RCJMB04_3o14 (Sorting nexin-2) in Gallus gallus

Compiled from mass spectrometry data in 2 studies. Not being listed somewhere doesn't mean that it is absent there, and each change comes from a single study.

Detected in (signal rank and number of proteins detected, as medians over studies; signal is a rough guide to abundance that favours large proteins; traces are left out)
breast muscle | no. 360 of 1300 (1 study)
chondrogenic micromass culture | no. 1500 of 5900 (1 study)

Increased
chondrogenic micromass cultures from chicken embryonic limb bud chondroprogenitor cells | day 15 vs day 1 of chondrogenic culture | 1.6x (n=3)